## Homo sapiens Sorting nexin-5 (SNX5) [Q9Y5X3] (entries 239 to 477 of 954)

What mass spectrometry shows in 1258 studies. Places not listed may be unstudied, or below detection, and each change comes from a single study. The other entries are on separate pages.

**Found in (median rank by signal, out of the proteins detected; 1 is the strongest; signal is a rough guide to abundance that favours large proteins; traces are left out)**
- breast — rank 1200 of 4200 (4 studies, 700 to 1300)
- H9 embryonic stem cells — rank 1200 of 4600 (1 study)
- cardiac organoids — rank 1300 of 5200 (2 studies, 750 to 1900)
- MCF-7 cells — rank 1200 of 4400 (34 studies, middle half 980 to 1500)
- mesenchymal stem cells — rank 1500 of 6900 (2 studies, 1400 to 1600)
- monocytes — rank 1000 of 2900 (4 studies, 480 to 1100)
- OPM-2 cells — rank 1700 of 8100 (1 study)
- AsPC-1 cells — rank 1200 of 4000 (3 studies, 940 to 1600)
- gastric tumor tissue immune cells — rank 750 of 1600 (1 study)
- fibroblastic foci — rank 960 of 2700 (1 study)
- prostate cancer organoids — rank 1600 of 7100 (1 study)
- skin tumor — rank 1500 of 6500 (1 study)
- glioma stem cells — rank 1600 of 7000 (3 studies, 1600 to 1700)
- gingival crevicular fluid (Homo sapiens with microbial community) — rank 930 of 2500 (1 study)
- choroid plexus organoids — rank 1500 of 6300 (1 study)
- osteosarcoma cells — rank 1600 of 7100 (1 study)
- HCC1937 cells — rank 1200 of 4100 (1 study)
- testis — rank 1400 of 5700 (1 study)
- germinal vesicle oocytes — rank 1500 of 6000 (1 study)
- ARPE-19 cells — rank 1500 of 6600 (2 studies, 1300 to 1700)
- iPSC-derived myoblasts — rank 1400 of 5700 (1 study)
- bone marrow reticulocytes — rank 790 of 1700 (1 study)
- glomeruli — rank 1200 of 4000 (2 studies)
- SW480 cells — rank 1600 of 6700 (8 studies, middle half 1300 to 1700)
- Calu-3 cells (Homo sapiens with Severe acute respiratory syndrome coronavirus 2) — rank 1600 of 7400 (4 studies, 1100 to 2500)
- monocyte-derived mature dendritic cells (Homo sapiens with Human alphaherpesvirus 1) — rank 1200 of 3900 (1 study)
- SiHa cells — rank 720 of 1400 (1 study)
- SKOV3-IP1 cells — rank 1500 of 6300 (1 study)
- HAP1 cells — rank 1600 of 7000 (12 studies, middle half 1300 to 2000)
- DLD-1 cells — rank 1200 of 4200 (8 studies, middle half 1100 to 1300)
- osteoblasts — rank 1600 of 7100 (1 study)
- skin organoid epidermis — rank 1600 of 7100 (1 study)
- HEK293T cells (Homo sapiens with Severe acute respiratory syndrome coronavirus 2) — rank 1400 of 5200 (1 study)
- liver metastasis — rank 1600 of 7000 (1 study)
- renal proximal tubular epithelial cells (Homo sapiens with BK polyomavirus) — rank 1700 of 7500 (1 study)
- giant cell tumor of bone cells — rank 1600 of 7000 (1 study)
- H4 cells — rank 1400 of 5100 (1 study)
- LS174T cells — rank 1300 of 4700 (2 studies, 1100 to 1500)
- HEK293T cells (Homo sapiens with Human immunodeficiency virus 2) — rank 550 of 810 (1 study)
- pericytes — rank 1600 of 6500 (1 study)
- HCCLM3 cells — rank 1500 of 5800 (1 study)
- lung tumor — rank 1300 of 4700 (5 studies, 1100 to 1700)
- SNU-423 cells — rank 1600 of 6600 (1 study)
- high-grade glioma — rank 1100 of 3500 (2 studies, 750 to 1500)
- renal proximal tubular epithelial cells — rank 1700 of 7500 (1 study)
- UMRC-2 cells — rank 960 of 2400 (1 study)
- sonicate fluid — rank 1000 of 2700 (1 study)
- Flp-In 293 cells — rank 1700 of 7700 (1 study)
- NP/inner annulus fibrosus — rank 620 of 990 (1 study)
- Panc 10.05 cells — rank 1500 of 5500 (1 study)
- 92-1 cells — rank 1100 of 2900 (1 study)
- EOL-1 cells — rank 1500 of 5900 (1 study)
- HPNE cells — rank 1400 of 4900 (1 study)
- CHLA-266 cells — rank 1000 of 2700 (1 study)
- urothelial cells — rank 1700 of 7500 (1 study)
- ovary — rank 1200 of 3600 (2 studies, 790 to 1600)
- 1BR3-hTERT cells — rank 1700 of 7400 (1 study)
- embryonic stem cells — rank 1700 of 7100 (6 studies, 1000 to 2100)
- mature monocyte-derived dendritic cells — rank 1200 of 3800 (1 study)
- ovarian tumor — rank 1700 of 7300 (3 studies, 1500 to 2000)
- CD4+ CAR-T cells — rank 1400 of 5100 (1 study)
- KG-1a cells — rank 1500 of 6000 (1 study)
- urothelial cells (Homo sapiens with BK polyomavirus) — rank 1700 of 7500 (1 study)
- LP-1 cells — rank 1800 of 8100 (1 study)
- HaCaT cells — rank 1500 of 5800 (5 studies, 1100 to 1800)
- LNCaP AI cells — rank 1700 of 6700 (1 study)
- UPMD2 cells — rank 1100 of 3200 (1 study)
- HFFF2 cells (Homo sapiens with Human betaherpesvirus 5) — rank 1700 of 6800 (1 study)
- SK-N-BE(2)-C cells — rank 1400 of 4700 (1 study)
- dental pulp stem cells — rank 1300 of 4400 (1 study)
- MDA-MB-468 cells — rank 1500 of 5600 (5 studies, 1200 to 1800)
- podocytes — rank 1000 of 2700 (2 studies, 970 to 1100)
- SeAx cells — rank 1200 of 3500 (1 study)
- Ishikawa cells — rank 1500 of 5400 (2 studies, 720 to 2300)
- pancreatic duct-like organoids — rank 1500 of 5200 (2 studies, 1400 to 1600)
- visceral adipose tissue — rank 970 of 2300 (3 studies, 900 to 1300)
- temporal cortex — rank 1400 of 4800 (2 studies, 1100 to 1800)
- A549-ACE2 cells (Homo sapiens with Severe acute respiratory syndrome-related coronavirus) — rank 1500 of 5700 (1 study)
- OE19 cells — rank 1200 of 3200 (1 study)
- neutrophils — rank 1100 of 2900 (5 studies, 420 to 1600)
- HCT116 cells — rank 1500 of 5400 (31 studies, middle half 1300 to 1800)
- left atrium — rank 1500 of 5300 (1 study)
- KM12 cells — rank 1500 of 5500 (2 studies, 1000 to 2100)
- SW620 cells — rank 1700 of 6700 (4 studies, 1500 to 2100)
- blood neutrophils — rank 1300 of 3800 (9 studies, middle half 980 to 1500)
- A673 cells — rank 1600 of 5900 (2 studies, 1400 to 1800)
- low-density neutrophils — rank 1200 of 3200 (1 study)
- HLE-B3 cells — rank 1400 of 4600 (1 study)
- seminal vesicle — rank 890 of 1800 (1 study)
- AC16 cells — rank 1700 of 6500 (2 studies, 1000 to 2400)
- A431 cells — rank 1600 of 6200 (4 studies, 1300 to 2300)
- N/TERT keratinocytes — rank 1400 of 4700 (1 study)
- Burkitt lymphoma tumor — rank 1500 of 4900 (1 study)
- UPMM3 cells — rank 1200 of 3200 (1 study)
- MAST109 cells — rank 2000 of 8700 (1 study)
- colon goblet cells — rank 1700 of 6800 (1 study)
- LNCaP cells — rank 1700 of 6100 (6 studies, 1200 to 2000)
- Mast97 cells — rank 2000 of 8700 (1 study)
- pancreatic islets — rank 1600 of 5800 (2 studies, 1500 to 1800)
- iPSC-derived astrocytes (Homo sapiens with JC polyomavirus) — rank 1800 of 7600 (1 study)
- NB1 cells — rank 1900 of 8300 (2 studies, 1600 to 2200)
- dorsolateral prefrontal cortex — rank 1100 of 2800 (1 study)
- infrarenal aorta — rank 1000 of 2300 (1 study)
- ovarian carcinoma — rank 1400 of 4400 (1 study)
- adrenal medulla — rank 1000 of 2400 (1 study)
- femoral artery — rank 1300 of 3600 (1 study)
- PNT1A cells — rank 1600 of 5300 (1 study)
- liver — rank 1500 of 4700 (21 studies, middle half 1300 to 1700)
- MelJuSo cells — rank 1500 of 5000 (2 studies)
- breast cell lines — rank 1000 of 2300 (1 study)
- thoracic aorta — rank 1800 of 6800 (1 study)
- aortic valve — rank 1300 of 3800 (1 study)
- HEK293 cells — rank 1700 of 6100 (43 studies, middle half 1400 to 2000)
- K562 cells — rank 1700 of 5900 (23 studies, middle half 1400 to 2100)
- RKO cells — rank 1600 of 5200 (9 studies, middle half 1400 to 1700)
- embryo — rank 740 of 1200 (1 study)
- MRC-5 cells — rank 1500 of 4700 (2 studies, 1300 to 1700)
- Hs 578T cells — rank 1600 of 5600 (2 studies, 880 to 2400)
- colon submucosa/wall — rank 1200 of 3000 (1 study)
- dermal microvascular endothelial cells — rank 1800 of 6700 (2 studies, 1700 to 1900)
- MKL-1 cells (Homo sapiens with Merkel cell polyomavirus) — rank 1400 of 3900 (1 study)
- pheochromocytoma cells — rank 1300 of 3600 (1 study)
- HEL cells — rank 1600 of 5500 (1 study)
- neural stem cells — rank 2000 of 8400 (2 studies, 1400 to 2600)
- colon mucosa — rank 1300 of 3700 (4 studies, 1200 to 1500)
- LM3 cells — rank 1600 of 5300 (1 study)
- brain — rank 1500 of 4700 (5 studies, 1300 to 2500)
- cerebral organoids — rank 1700 of 6100 (7 studies, 1300 to 2600)
- MIA PaCa-2 cells — rank 1600 of 5600 (10 studies, middle half 1300 to 1800)
- meningioma — rank 1000 of 2100 (1 study)
- HT-1080 cells — rank 1600 of 5000 (5 studies, 1300 to 1900)
- OMM2.5 cells — rank 1300 of 3400 (1 study)
- HEK293 Flp-In cells — rank 2000 of 8400 (1 study)
- A-498 cells — rank 1600 of 5300 (2 studies, 1500 to 1700)
- HPAC cells — rank 1700 of 6100 (1 study)
- iPSC-derived cardiomyocytes — rank 1800 of 6500 (3 studies, 1300 to 2300)
- LN-18 cells — rank 1000 of 2300 (1 study)
- SCaBER cells — rank 1600 of 5400 (1 study)
- NCI-H660 cells — rank 2200 of 9500 (1 study)
- epidermis of skin equivalent — rank 1300 of 3700 (1 study)
- hTERT RPE-1 cells — rank 1900 of 7100 (3 studies, 1500 to 2200)
- peripheral blood leukemia cells — rank 1700 of 5600 (3 studies, 1400 to 1800)
- exocrine pancreas parenchyma — rank 1700 of 5900 (1 study)
- skull — rank 1400 of 4200 (2 studies, 1300 to 1600)
- esophagus — rank 1500 of 4600 (4 studies, 1200 to 2300)
- OKF6/TERT1 cells — rank 1400 of 4100 (1 study)
- cultured breast cell line — rank 1900 of 6900 (1 study)
- A375R cells — rank 1700 of 5600 (1 study)
- Flp-In T-REx 293 cells — rank 2000 of 8300 (1 study)
- MCF10A cells — rank 1500 of 4500 (10 studies, middle half 1100 to 1700)
- HBEC3-KT cells — rank 1500 of 4600 (1 study)
- lung — rank 1300 of 3200 (10 studies, middle half 930 to 1500)
- HPAF-II cells — rank 1600 of 4900 (1 study)
- NCI-H1650 cells — rank 1300 of 3300 (1 study)
- umbilical vein endothelial cells — rank 1700 of 5400 (5 studies, 740 to 3000)
- substantia nigra — rank 1600 of 5000 (2 studies)
- KG-1 cells — rank 1800 of 6000 (1 study)
- H460 cells — rank 1800 of 6500 (1 study)
- SK-N-SH cells (Homo sapiens with Severe acute respiratory syndrome coronavirus 2) — rank 1500 of 4600 (1 study)
- kidney tubular epithelial cells — rank 2200 of 9200 (1 study)
- Huh-7 Lunet cells — rank 1200 of 2700 (1 study)
- reticulocytes — rank 780 of 1200 (1 study)
- epithelium overlying fibroblastic foci — rank 1100 of 2500 (1 study)
- mature scar — rank 860 of 1400 (1 study)
- neuroblastoma cells — rank 1200 of 2700 (2 studies, 720 to 1700)
- ML-2 cells — rank 1700 of 5800 (1 study)
- primary hepatocytes — rank 1700 of 5400 (2 studies)
- neural progenitor cells — rank 2000 of 7300 (3 studies, 1500 to 2500)
- honeycomb cyst airway — rank 1400 of 3500 (1 study)
- cancer cell lines — rank 1900 of 6900 (2 studies, 1700 to 2200)
- CCRF-CEM cells — rank 1400 of 3600 (1 study)
- frontal lobe — rank 1300 of 3000 (1 study)
- platelets — rank 1400 of 3500 (5 studies, 660 to 2100)
- SK-HEP-1 cells — rank 1400 of 3600 (1 study)
- breast tumor — rank 1400 of 3900 (6 studies, 800 to 2500)
- pancreatic stroma — rank 1700 of 5300 (1 study)
- MRC-5 cells (Homo sapiens with Simian adenovirus Y25 with Severe acute respiratory syndrome coronavirus 2) — rank 1800 of 5900 (1 study)
- imBMEP-A cells — rank 1400 of 3500 (1 study)
- peripheral blood leukocytes — rank 1500 of 4100 (1 study)
- HL-60 cells — rank 1700 of 5500 (4 studies, 1300 to 2200)
- OECM-1 cells — rank 1900 of 6700 (1 study)
- SUP-T1 cells — rank 1200 of 2700 (2 studies, 1100 to 1300)
- SK-OV-3 cells — rank 1600 of 4400 (4 studies, 1400 to 1800)
- ACH-3P cells — rank 1200 of 2600 (1 study)
- KYSE-270 cells — rank 2100 of 8300 (1 study)
- SiHa cells (Homo sapiens with Human papillomavirus type 16) — rank 1500 of 3900 (1 study)
- skeletal muscle myotubes — rank 1400 of 3400 (2 studies, 1100 to 1700)
- temporal artery — rank 1500 of 4200 (1 study)
- PSN1 cells — rank 2200 of 8900 (1 study)
- BT-20 cells — rank 1800 of 6000 (2 studies, 1200 to 2500)
- iPSC-derived cardiomyocyte differentiation culture — rank 1600 of 4400 (1 study)
- SKM-1 cells — rank 1800 of 6000 (1 study)
- mature monocyte-derived dendritic cells (Homo sapiens with human herpesvirus 1) — rank 1500 of 3800 (1 study)
- placental villi (Homo sapiens with Zika virus) — rank 1400 of 3200 (1 study)
- SK-N-BE(2) cells — rank 1900 of 6600 (2 studies, 1800 to 2100)
- EBC-1 cells — rank 2000 of 7100 (1 study)
- interventricular septum — rank 1800 of 5400 (1 study)
- Huh1 cells — rank 1800 of 5900 (2 studies, 1400 to 2200)
- peripheral blood AML blasts — rank 1800 of 5500 (1 study)
- H226 cells — rank 1300 of 3100 (1 study)
- dermal interstitial fluid — rank 860 of 1300 (1 study)
- dermal fibroblasts — rank 1800 of 5300 (10 studies, middle half 1400 to 2000)
- RT-112 cells — rank 1200 of 2600 (2 studies)
- CD8+ T cells — rank 1300 of 2900 (1 study)
- gastric cancer cell lines — rank 2100 of 7500 (1 study)
- liver sinusoidal endothelial cells — rank 2000 of 6800 (1 study)
- T cells — rank 1500 of 3900 (6 studies, 1300 to 2100)
- meninges — rank 1400 of 3100 (1 study)
- SUM159PT cells — rank 1800 of 5600 (5 studies, 1100 to 2600)
- heart left ventricle — rank 1800 of 5500 (3 studies, 1400 to 1900)
- hESC-derived organoids — rank 2100 of 7200 (1 study)
- WPMY-1 cells — rank 1300 of 3100 (1 study)
- macrophages — rank 1500 of 3600 (2 studies, 650 to 2300)
- KARPAS-45 cells — rank 1400 of 3400 (1 study)
- entorhinal cortex — rank 1700 of 4800 (1 study)
- MKN cells — rank 1100 of 2200 (1 study)
- cerebral cortex — rank 1800 of 5500 (4 studies, 1100 to 2500)
- U2OS cells — rank 1800 of 5200 (18 studies, middle half 1500 to 2000)
- HFFF2 cells — rank 2000 of 6700 (1 study)
- placenta — rank 1100 of 2100 (2 studies, 720 to 1500)
- prostate cancer cells — rank 2100 of 7100 (3 studies, 680 to 4900)
- KCNR cells — rank 2300 of 8700 (1 study)
- MDA-MB-231-LM2 cells — rank 1800 of 5600 (1 study)
- differentiated neurons — rank 1400 of 3200 (1 study)
- tumor — rank 1900 of 6200 (1 study)
- BJ-5ta cells — rank 2000 of 6400 (1 study)
- HFE cells — rank 1000 of 1700 (1 study)
- cultured adipocytes — rank 1900 of 6000 (1 study)
- lung alveoli — rank 1000 of 1700 (1 study)
- T-REx-293 cells — rank 2100 of 7100 (2 studies, 1900 to 2300)
- thyroid — rank 1100 of 2000 (2 studies, 920 to 1300)
- transplanted colon organoids — rank 1700 of 4700 (1 study)
- stratum corneum — rank 1500 of 3500 (1 study)
- hepatocytes — rank 1600 of 4300 (6 studies, 1500 to 2200)
- skin — rank 1500 of 3400 (9 studies, middle half 1200 to 1500)
- HFE145 cells — rank 1200 of 2400 (1 study)
- head and neck squamous cell carcinoma tumor — rank 2400 of 9200 (1 study)
- HPB-ALL cells — rank 1400 of 3200 (1 study)
- P12-ICHIKAWA cells — rank 1400 of 3300 (1 study)